Protein content of FLCN-intact human RPTEC/TERT1 renal proximal tubule cells (rows 1–382 of 2674)

RPTEC/TERT1 cells are human renal proximal tubular epithelial cells immortalized with telomerase reverse transcriptase. This sample pools three FLCN-intact lines: the unmodified line, a derivative carrying doxycycline-inducible Cas9, and that derivative with TP53 knocked out. FLCN (folliculin) is the tumour suppressor mutated in Birt–Hogg–Dubé syndrome, which predisposes to kidney cancer.

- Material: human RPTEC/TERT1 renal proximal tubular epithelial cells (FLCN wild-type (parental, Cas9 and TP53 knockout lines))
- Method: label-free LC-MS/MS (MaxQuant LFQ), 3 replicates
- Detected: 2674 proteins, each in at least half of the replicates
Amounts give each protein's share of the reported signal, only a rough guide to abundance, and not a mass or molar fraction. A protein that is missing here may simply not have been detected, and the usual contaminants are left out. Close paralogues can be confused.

ACTG1 (Actin, cytoplasmic 2): 6.6%; VIM/DES/PRPH/… (Vimentin): 5.4%; MYH9/MYH7/MYH8/… (Myosin-9): 2.4%; ENO1 (Alpha-enolase): 1.9%; GAPDH/GAPDHS (Glyceraldehyde-3-phosphate dehydrogenase): 1.8%; AHNAK (Neuroblast differentiation-associated protein AHNAK): 1.8%; PKM (Pyruvate kinase PKM): 1.8%; TUBA1B/TUBA4B (Tubulin alpha-1B chain): 1.8%; ANXA2/ANXA2P2 (Annexin A2): 1.7%; FLNA (Filamin-A): 1.5%; TUBB4B (Tubulin beta-4B chain): 1.2%; HSPA8 (Heat shock cognate 71 kDa protein): 1.2%; HSP90AA1/HSP90AA2P/HSP90AA5P/… (Heat shock protein HSP 90-alpha): 1.2%; ACTN4 (Alpha-actinin-4): 1.1%; EEF1A1/EEF1A1P5 (Elongation factor 1-alpha 1): 1%.
LDHA (L-lactate dehydrogenase A chain): 0.9%; PLEC (Plectin): 0.9%; LGALS1 (Galectin-1): 0.86%; HSP90AB1/HSP90AB3P (Heat shock protein HSP 90-beta): 0.82%; H2BC9/H2BC18/H2BC13/… (Histone H2B type 1-H): 0.81%; PPIA/PPIAL4F/PPIAL4C/… (Peptidyl-prolyl cis-trans isomerase A): 0.8%; ALDOA (Fructose-bisphosphate aldolase A): 0.71%; EEF2 (Elongation factor 2): 0.61%; PRDX1 (Peroxiredoxin-1): 0.6%; ACTA1/ACTC1/ACTA2/… (Actin, alpha skeletal muscle): 0.59%; CFL1 (Cofilin-1): 0.58%; H4C1 (Histone H4): 0.58%; KRT8 (Keratin, type II cytoskeletal 8): 0.57%; TPI1 (Triosephosphate isomerase): 0.56%; PGK1/PGK2 (Phosphoglycerate kinase 1): 0.54%.
PFN1 (Profilin-1): 0.53%; TMSB4X (Thymosin beta-4): 0.53%; FLNB (Filamin-B): 0.53%; LDHB/LDHAL6A/LDHC (L-lactate dehydrogenase B chain): 0.5%; LMNA (Prelamin-A/C): 0.49%; H2AC14/H2AC12/H2AJ/… (Histone H2A type 1-J): 0.46%; CSE1L (Exportin-2): 0.46%; MYL6 (Myosin light polypeptide 6): 0.45%; TPM3 (Tropomyosin alpha-3 chain): 0.38%; HNRNPA2B1 (Heterogeneous nuclear ribonucleoproteins A2/B1): 0.37%; HSPA5 (Endoplasmic reticulum chaperone BiP): 0.37%; CALM3/CALM2/CALM1/… (Calmodulin-3): 0.36%; MSN (Moesin): 0.35%; YWHAZ (14-3-3 protein zeta/delta): 0.33%; YWHAE (14-3-3 protein epsilon): 0.33%.
VCL (Vinculin): 0.32%; CLTC/CLTCL1 (Clathrin heavy chain 1): 0.32%; TKT (Transketolase): 0.32%; ACTN1/ACTN2/ACTN3 (Alpha-actinin-1): 0.32%; HNRNPK (Heterogeneous nuclear ribonucleoprotein K): 0.32%; MYL12A/MYL12B/MYL9 (Myosin regulatory light chain 12A): 0.31%; ANXA1 (Annexin A1): 0.31%; HSPD1 (60 kDa heat shock protein, mitochondrial): 0.3%; TLN1 (Talin-1): 0.3%; TUBB (Tubulin beta chain): 0.3%; EIF4A1 (Eukaryotic initiation factor 4A-I): 0.29%; HSP90B1 (Endoplasmin): 0.29%; TAGLN2 (Transgelin-2): 0.29%; ANXA5 (Annexin A5): 0.27%; NME2/NME2P1 (Nucleoside diphosphate kinase B): 0.27%.
GSTP1 (Glutathione S-transferase P): 0.27%; AKR1B1 (Aldo-keto reductase family 1 member B1): 0.27%; PDIA3 (Protein disulfide-isomerase A3): 0.26%; TPM4 (Tropomyosin alpha-4 chain): 0.25%; HNRNPA1/HNRNPA1L2 (Heterogeneous nuclear ribonucleoprotein A1): 0.23%; EIF5A/EIF5AL1 (Eukaryotic translation initiation factor 5A-1): 0.23%; CLIC1 (Chloride intracellular channel protein 1): 0.23%; ATP5F1B (ATP synthase F(1) complex subunit beta, mitochondrial): 0.23%; P4HB (Protein disulfide-isomerase): 0.21%; NCL (Nucleolin): 0.21%; RPLP2 (Large ribosomal subunit protein P2): 0.21%; WDR1 (WD repeat-containing protein 1): 0.21%; SPTBN1 (Spectrin beta chain, non-erythrocytic 1): 0.2%; NPM1 (Nucleophosmin): 0.2%; RACK1 (Small ribosomal subunit protein RACK1): 0.2%.
TMSB10 (Thymosin beta-10): 0.2%; VCP (Transitional endoplasmic reticulum ATPase): 0.19%; PGAM1/PGAM2/PGAM4 (Phosphoglycerate mutase 1): 0.19%; IQGAP1 (Ras GTPase-activating-like protein IQGAP1): 0.19%; SPTAN1 (Spectrin alpha chain, non-erythrocytic 1): 0.19%; H1-2 (Histone H1.2): 0.18%; HNRNPU (Heterogeneous nuclear ribonucleoprotein U): 0.18%; CAP1 (Adenylyl cyclase-associated protein 1): 0.18%; HMGB1/HMGB1P1 (High mobility group protein B1): 0.18%; TGM2/TGM5 (Protein-glutamine gamma-glutamyltransferase 2): 0.18%; FSCN1 (Fascin): 0.18%; HSPA1B/HSPA1A (Heat shock 70 kDa protein 1B): 0.18%; RPL7A (Large ribosomal subunit protein eL8): 0.17%; RPL4 (Large ribosomal subunit protein uL4): 0.17%; CALR (Calreticulin): 0.17%.
MIF (Macrophage migration inhibitory factor): 0.17%; NNMT (Nicotinamide N-methyltransferase): 0.17%; ATP5F1A (ATP synthase F(1) complex subunit alpha, mitochondrial): 0.16%; PPIB (Peptidyl-prolyl cis-trans isomerase B): 0.16%; RPS8 (Small ribosomal subunit protein eS8): 0.16%; YBX1/YBX2 (Y-box-binding protein 1): 0.16%; RAN (GTP-binding nuclear protein Ran): 0.16%; UCHL1 (Ubiquitin carboxyl-terminal hydrolase isozyme L1): 0.16%; CCT3 (T-complex protein 1 subunit gamma): 0.16%; CCT8 (T-complex protein 1 subunit theta): 0.16%; EEF1G (Elongation factor 1-gamma): 0.15%; RPL7 (Large ribosomal subunit protein uL30): 0.15%; GPI (Glucose-6-phosphate isomerase): 0.15%; RPL6 (Large ribosomal subunit protein eL6): 0.15%; KRT18 (Keratin, type I cytoskeletal 18): 0.15%.
RPS3 (Small ribosomal subunit protein uS3): 0.15%; ANXA3 (Annexin A3): 0.15%; FASN (Fatty acid synthase): 0.15%; MYOF (Myoferlin): 0.15%; DYNC1H1 (Cytoplasmic dynein 1 heavy chain 1): 0.14%; PFKP (ATP-dependent 6-phosphofructokinase, platelet type): 0.14%; RPSA (Small ribosomal subunit protein uS2): 0.14%; HNRNPC (Heterogeneous nuclear ribonucleoproteins C1/C2): 0.14%; MVP (Major vault protein): 0.14%; HNRNPH1 (Heterogeneous nuclear ribonucleoprotein H): 0.14%; RPS3A (Small ribosomal subunit protein eS1): 0.14%; GDI2 (Rab GDP dissociation inhibitor beta): 0.14%; PABPC1/PABPC3/PABPC1L (Polyadenylate-binding protein 1): 0.14%; ACLY (ATP-citrate synthase): 0.13%; AKAP12 (A-kinase anchor protein 12): 0.13%.
EEF1D (Elongation factor 1-delta): 0.13%; RPL12 (Large ribosomal subunit protein uL11): 0.13%; TPM1 (Tropomyosin alpha-1 chain): 0.13%; RPL5 (Large ribosomal subunit protein uL18): 0.13%; HSPA9 (Stress-70 protein, mitochondrial): 0.13%; RPL27 (Large ribosomal subunit protein eL27): 0.13%; UBA1 (Ubiquitin-like modifier-activating enzyme 1): 0.12%; ANXA4 (Annexin A4): 0.12%; CCT2 (T-complex protein 1 subunit beta): 0.12%; PRDX6 (Peroxiredoxin-6): 0.12%; CTSD (Cathepsin D): 0.12%; ANXA6 (Annexin A6): 0.12%; ITGB1 (Integrin beta-1): 0.12%; S100A11 (Protein S100-A11): 0.12%; HSPE1 (10 kDa heat shock protein, mitochondrial): 0.12%.
HSPB1 (Heat shock protein beta-1): 0.12%; RPL3/RPL3L (Large ribosomal subunit protein uL3): 0.12%; RPS12 (Small ribosomal subunit protein eS12): 0.12%; CCT5 (T-complex protein 1 subunit epsilon): 0.12%; ARHGDIA (Rho GDP-dissociation inhibitor 1): 0.12%; PSAP (Prosaposin): 0.12%; VDAC1 (Non-selective voltage-gated ion channel VDAC1): 0.12%; DPYSL3/DPYS (Dihydropyrimidinase-related protein 3): 0.12%; STIP1 (Stress-induced-phosphoprotein 1): 0.12%; HNRNPA3 (Heterogeneous nuclear ribonucleoprotein A3): 0.11%; HNRNPM (Heterogeneous nuclear ribonucleoprotein M): 0.11%; PCBP1 (Poly(rC)-binding protein 1): 0.11%; XRCC6 (X-ray repair cross-complementing protein 6): 0.11%; HNRNPL (Heterogeneous nuclear ribonucleoprotein L): 0.11%; RPS27A/UBA52/UBB/… (Ubiquitin-ribosomal protein eS31 fusion protein): 0.11%.
RPL13 (Large ribosomal subunit protein eL13): 0.11%; HNRNPD (Heterogeneous nuclear ribonucleoprotein D0): 0.11%; PARK7 (Parkinson disease protein 7): 0.11%; RPLP0/RPLP0P6 (Large ribosomal subunit protein uL10): 0.1%; TUBB2B (Tubulin beta-2B chain): 0.1%; PDIA4 (Protein disulfide-isomerase A4): 0.1%; TUBB8 (Tubulin beta-8 chain): 0.1%; GLUD1/GLUD2 (Glutamate dehydrogenase 1, mitochondrial): 0.1%; CCT7 (T-complex protein 1 subunit eta): 0.1%; GANAB (Neutral alpha-glucosidase AB): 0.1%; SFPQ (Splicing factor, proline- and glutamine-rich): 0.1%; CSRP1 (Cysteine and glycine-rich protein 1): 0.1%; FHL2 (Four and a half LIM domains protein 2): 0.1%; CCT4 (T-complex protein 1 subunit delta): 0.1%; MDH2 (Malate dehydrogenase, mitochondrial): 0.1%.
SLC25A5/SLC25A31 (ADP/ATP translocase 2): 0.098%; MYL1/MYL3 (Myosin light chain 1/3, skeletal muscle isoform): 0.097%; PYGB (Glycogen phosphorylase, brain form): 0.097%; PSMD2 (26S proteasome non-ATPase regulatory subunit 2): 0.097%; RPL18 (Large ribosomal subunit protein eL18): 0.096%; DDX17 (Probable ATP-dependent RNA helicase DDX17): 0.095%; ACTR3/ACTR3B/ACTR3C (Actin-related protein 3): 0.095%; PA2G4 (Proliferation-associated protein 2G4): 0.094%; RPS9 (Small ribosomal subunit protein uS4): 0.093%; RPL10A (Large ribosomal subunit protein uL1): 0.093%; YWHAQ (14-3-3 protein theta): 0.092%; SYNCRIP (Heterogeneous nuclear ribonucleoprotein Q): 0.092%; TCP1 (T-complex protein 1 subunit alpha): 0.091%; TALDO1 (Transaldolase): 0.09%; CAPZB (F-actin-capping protein subunit beta): 0.09%.
HSPA4 (Heat shock 70 kDa protein 4): 0.09%; H1-5 (Histone H1.5): 0.087%; DPYSL2 (Dihydropyrimidinase-related protein 2): 0.086%; RPS4X (Small ribosomal subunit protein eS4, X isoform): 0.085%; TXN (Thioredoxin): 0.084%; CD44 (CD44 antigen): 0.084%; RNH1 (Ribonuclease inhibitor): 0.083%; RPS2 (Small ribosomal subunit protein uS5): 0.082%; CCT6A (T-complex protein 1 subunit zeta): 0.082%; TRIM28 (Transcription intermediary factor 1-beta): 0.082%; PTBP1 (Polypyrimidine tract-binding protein 1): 0.081%; DHX9 (ATP-dependent RNA helicase A): 0.081%; HNRNPF (Heterogeneous nuclear ribonucleoprotein F): 0.081%; PDIA6 (Protein disulfide-isomerase A6): 0.08%; GSN (Gelsolin): 0.079%.
DDX39B (Spliceosome RNA helicase DDX39B): 0.079%; PPA1 (Inorganic pyrophosphatase): 0.078%; CTSB (Cathepsin B): 0.078%; CNDP2 (Cytosolic non-specific dipeptidase): 0.077%; ARPC2 (Actin-related protein 2/3 complex subunit 2): 0.077%; NAP1L1 (Nucleosome assembly protein 1-like 1): 0.077%; H2BC17/H2BC26/H2BC21/… (Histone H2B type 1-O): 0.077%; IMPDH2 (Inosine-5'-monophosphate dehydrogenase 2): 0.075%; XRCC5 (X-ray repair cross-complementing protein 5): 0.075%; CAPN2 (Calpain-2 catalytic subunit): 0.075%; LRPPRC (Leucine-rich PPR motif-containing protein, mitochondrial): 0.074%; PAICS (Bifunctional phosphoribosylaminoimidazole carboxylase/phosphoribosylaminoimidazole succinocarboxamide synthetase): 0.074%; PLS3 (Plastin-3): 0.074%; S100A10 (Protein S100-A10): 0.073%; G6PD (Glucose-6-phosphate 1-dehydrogenase): 0.073%.
PTGES3 (Prostaglandin E synthase 3): 0.073%; KPNB1 (Importin subunit beta-1): 0.071%; CALD1 (Caldesmon): 0.07%; EZR (Ezrin): 0.07%; RPL30 (Large ribosomal subunit protein eL30): 0.07%; MATR3 (Matrin-3): 0.07%; PDLIM7 (PDZ and LIM domain protein 7): 0.069%; PCNA (Proliferating cell nuclear antigen): 0.069%; AHCY (Adenosylhomocysteinase): 0.069%; EIF4G1/C7orf57 (Eukaryotic translation initiation factor 4 gamma 1): 0.068%; SERPINH1 (Serpin H1): 0.068%; RPL23A (Large ribosomal subunit protein uL23): 0.068%; TPT1 (Translationally-controlled tumor protein): 0.068%; CAPZA1 (F-actin-capping protein subunit alpha-1): 0.067%; SFN (14-3-3 protein sigma): 0.067%.
RPS11 (Small ribosomal subunit protein uS17): 0.067%; GLS/GLS2 (Glutaminase kidney isoform, mitochondrial): 0.067%; RPL17 (Large ribosomal subunit protein uL22): 0.066%; TNC (Tenascin): 0.066%; PLIN3 (Perilipin-3): 0.066%; MTHFD1 (C-1-tetrahydrofolate synthase, cytoplasmic): 0.066%; PDCD6IP (Programmed cell death 6-interacting protein): 0.066%; PRDX3 (Thioredoxin-dependent peroxide reductase, mitochondrial): 0.066%; SOD1 (Superoxide dismutase [Cu-Zn]): 0.065%; HSPH1 (Heat shock protein 105 kDa): 0.065%; RPS13 (Small ribosomal subunit protein uS15): 0.065%; MDH1 (Malate dehydrogenase, cytoplasmic): 0.065%; PEBP1 (Phosphatidylethanolamine-binding protein 1): 0.064%; ILF3 (Interleukin enhancer-binding factor 3): 0.064%; LMNB1 (Lamin-B1): 0.064%.
FKBP4 (Peptidyl-prolyl cis-trans isomerase FKBP4): 0.064%; CORO1C/CORO6 (Coronin-1C): 0.064%; HLA-A (HLA class I histocompatibility antigen, A alpha chain): 0.064%; CACYBP (Calcyclin-binding protein): 0.064%; PCBP2/PCBP3 (Poly(rC)-binding protein 2): 0.064%; SEPTIN2 (Septin-2): 0.063%; ACTR2 (Actin-related protein 2): 0.062%; ATIC (Bifunctional purine biosynthesis protein ATIC): 0.061%; PSMA6 (Proteasome subunit alpha type-6): 0.061%; RPS20 (Small ribosomal subunit protein uS10): 0.061%; RPL32 (Large ribosomal subunit protein eL32): 0.061%; PSME1 (Proteasome activator complex subunit 1): 0.061%; RPL21 (Large ribosomal subunit protein eL21): 0.061%; RPS16 (Small ribosomal subunit protein uS9): 0.061%; DARS1 (Aspartate--tRNA ligase, cytoplasmic): 0.06%.
KHSRP (Far upstream element-binding protein 2): 0.06%; ZYX (Zyxin): 0.06%; RPS19 (Small ribosomal subunit protein eS19): 0.06%; RPS25 (Small ribosomal subunit protein eS25): 0.059%; G3BP1 (Ras GTPase-activating protein-binding protein 1): 0.059%; TUFM (Elongation factor Tu, mitochondrial): 0.059%; ARPC1B (Actin-related protein 2/3 complex subunit 1B): 0.059%; SET/SETSIP (Protein SET): 0.059%; NUDC (Nuclear migration protein nudC): 0.058%; PSMA7/PSMA8 (Proteasome subunit alpha type-7): 0.058%; CD59 (CD59 glycoprotein): 0.058%; ATP1A1/ATP1A3/ATP1A2/… (Sodium/potassium-transporting ATPase subunit alpha-1): 0.058%; CALU (Calumenin): 0.058%; NACA/NACA4P (Nascent polypeptide-associated complex subunit alpha): 0.057%; VDAC2 (Non-selective voltage-gated ion channel VDAC2): 0.057%.
H3C1/H3C15/H3-4/… (Histone H3.1): 0.057%; GOT2 (Aspartate aminotransferase, mitochondrial): 0.056%; RPS18 (Small ribosomal subunit protein uS13): 0.056%; RPS14 (Small ribosomal subunit protein uS11): 0.056%; AP2B1 (AP-2 complex subunit beta): 0.055%; YWHAB (14-3-3 protein beta/alpha): 0.055%; FKBP1A (Peptidyl-prolyl cis-trans isomerase FKBP1A): 0.055%; EIF2S3/EIF2S3B (Eukaryotic translation initiation factor 2 subunit 3): 0.055%; SND1 (Staphylococcal nuclease domain-containing protein 1): 0.055%; PRKDC (DNA-dependent protein kinase catalytic subunit): 0.055%; EIF3A (Eukaryotic translation initiation factor 3 subunit A): 0.055%; RPL13A/RPL13AP3 (Large ribosomal subunit protein uL13): 0.054%; CAPNS1/CAPNS2 (Calpain small subunit 1): 0.054%; HDGF (Hepatoma-derived growth factor): 0.054%; RPS6 (Small ribosomal subunit protein eS6): 0.054%.
PPP2R1A (Serine/threonine-protein phosphatase 2A 65 kDa regulatory subunit A alpha isoform): 0.054%; DDX5 (Probable ATP-dependent RNA helicase DDX5): 0.053%; GNAI2 (Guanine nucleotide-binding protein G(i) subunit alpha-2): 0.053%; MAP4 (Microtubule-associated protein 4): 0.053%; TXNRD1 (Thioredoxin reductase 1, cytoplasmic): 0.053%; STMN1/STMN2 (Stathmin): 0.052%; RPL27A (Large ribosomal subunit protein uL15): 0.052%; RPL24 (Large ribosomal subunit protein eL24): 0.052%; RPL11 (Large ribosomal subunit protein uL5): 0.052%; LGALS3 (Galectin-3): 0.052%; RPL18A (Large ribosomal subunit protein eL20): 0.052%; CAPG (Macrophage-capping protein): 0.052%; PPP1CA (Serine/threonine-protein phosphatase PP1-alpha catalytic subunit): 0.052%; RHOC/RHOB (Rho-related GTP-binding protein RhoC): 0.051%; ARF4 (ADP-ribosylation factor 4): 0.051%.
MAPRE1 (Microtubule-associated protein RP/EB family member 1): 0.051%; RPS21 (Small ribosomal subunit protein eS21): 0.05%; COPA (Coatomer subunit alpha): 0.05%; YWHAH (14-3-3 protein eta): 0.05%; PSMA5 (Proteasome subunit alpha type-5): 0.05%; TUBB6 (Tubulin beta-6 chain): 0.05%; RPL8 (Large ribosomal subunit protein uL2): 0.05%; CTTN (Src substrate cortactin): 0.049%; YWHAG (14-3-3 protein gamma): 0.049%; RCN1 (Reticulocalbin-1): 0.049%; SEPTIN9 (Septin-9): 0.049%; SEPTIN11 (Septin-11): 0.049%; IPO5 (Importin-5): 0.048%; ST13/ST13P5/ST13P4 (Hsc70-interacting protein): 0.048%; CNN2 (Calponin-2): 0.048%.
CLIC4 (Chloride intracellular channel protein 4): 0.048%; EPRS1 (Bifunctional glutamate/proline--tRNA ligase): 0.048%; CBR1 (Carbonyl reductase [NADPH] 1): 0.048%; IDH2 (Isocitrate dehydrogenase [NADP], mitochondrial): 0.048%; CAVIN1 (Caveolae-associated protein 1): 0.048%; NARS1 (Asparagine--tRNA ligase, cytoplasmic): 0.047%; PNP (Purine nucleoside phosphorylase): 0.047%; GNB1/GNB3 (Guanine nucleotide-binding protein G(I)/G(S)/G(T) subunit beta-1): 0.047%; CAND1/CAND2 (Cullin-associated NEDD8-dissociated protein 1): 0.047%; SHMT2 (Serine hydroxymethyltransferase, mitochondrial): 0.047%; HINT1 (Adenosine 5'-monophosphoramidase HINT1): 0.046%; TAGLN (Transgelin): 0.046%; RPL35 (Large ribosomal subunit protein uL29): 0.046%; RPL15 (Large ribosomal subunit protein eL15): 0.045%; RAC1 (Ras-related C3 botulinum toxin substrate 1): 0.045%.
CRYZ (Quinone oxidoreductase): 0.045%; EEF1B2 (Elongation factor 1-beta): 0.045%; RPS26/RPS26P11 (Small ribosomal subunit protein eS26): 0.045%; RUVBL2 (RuvB-like 2): 0.045%; EIF3B (Eukaryotic translation initiation factor 3 subunit B): 0.044%; EIF6 (Eukaryotic translation initiation factor 6): 0.044%; UBE2N/UBE2NL (Ubiquitin-conjugating enzyme E2 N): 0.044%; COPB1 (Coatomer subunit beta): 0.044%; RANBP1 (Ran-specific GTPase-activating protein): 0.044%; HADHA (Trifunctional enzyme subunit alpha, mitochondrial): 0.044%; PRDX5 (Peroxiredoxin-5, mitochondrial): 0.044%; VARS1 (Valine--tRNA ligase): 0.044%; PSMB1 (Proteasome subunit beta type-1): 0.044%; SRSF1 (Serine/arginine-rich splicing factor 1): 0.044%; FABP5/FABP5P3 (Fatty acid-binding protein 5): 0.044%.
GART (Trifunctional purine biosynthetic protein adenosine-3): 0.044%; PHB1 (Prohibitin 1): 0.043%; NONO (Non-POU domain-containing octamer-binding protein): 0.043%; RPS15A (Small ribosomal subunit protein uS8): 0.043%; RPL36 (Large ribosomal subunit protein eL36): 0.043%; RPL22 (Large ribosomal subunit protein eL22): 0.043%; CRIP2 (Cysteine-rich protein 2): 0.043%; FUBP1 (Far upstream element-binding protein 1): 0.043%; VCAN (Versican core protein): 0.043%; RPL9 (Large ribosomal subunit protein uL6): 0.042%; CBX3 (Chromobox protein homolog 3): 0.042%; SRSF3 (Serine/arginine-rich splicing factor 3): 0.042%; NPEPPS/NPEPPSL1 (Puromycin-sensitive aminopeptidase): 0.042%; CS (Citrate synthase, mitochondrial): 0.042%; SERBP1 (SERPINE1 mRNA-binding protein 1): 0.042%.
DDB1 (DNA damage-binding protein 1): 0.042%; BSG (Basigin): 0.041%; PDLIM5 (PDZ and LIM domain protein 5): 0.041%; PSMA1 (Proteasome subunit alpha type-1): 0.041%; DDX3X/DDX4 (ATP-dependent RNA helicase DDX3X): 0.041%; ITGA3 (Integrin alpha-3): 0.041%; TUBB3/TUBB1 (Tubulin beta-3 chain): 0.04%; PRKCSH (Glucosidase 2 subunit beta): 0.04%; ADH5 (Alcohol dehydrogenase class-3): 0.04%; ARPC5 (Actin-related protein 2/3 complex subunit 5): 0.04%; NT5E (5'-nucleotidase): 0.04%; TXNDC5 (Thioredoxin domain-containing protein 5): 0.04%; PRMT1/PRMT8 (Protein arginine N-methyltransferase 1): 0.039%; HYOU1/TEX15 (Hypoxia up-regulated protein 1): 0.039%; COPB2 (Coatomer subunit beta'): 0.039%.
EIF2S1 (Eukaryotic translation initiation factor 2 subunit 1): 0.039%; PSMA3 (Proteasome subunit alpha type-3): 0.039%; VPS35 (Vacuolar protein sorting-associated protein 35): 0.039%; STRAP (Serine-threonine kinase receptor-associated protein): 0.039%; THBS1 (Thrombospondin-1): 0.038%; RPL10/RPL10L (Large ribosomal subunit protein uL16): 0.038%; ACTR1A (Alpha-centractin): 0.038%.

Cytoplasmic actin and vimentin lead the list, followed by non-muscle myosin-9, glycolytic enzymes (enolase, GAPDH, pyruvate kinase) and tubulins. High vimentin next to keratin 8 reflects the mixed epithelial and mesenchymal features that proximal tubule cells often acquire in culture.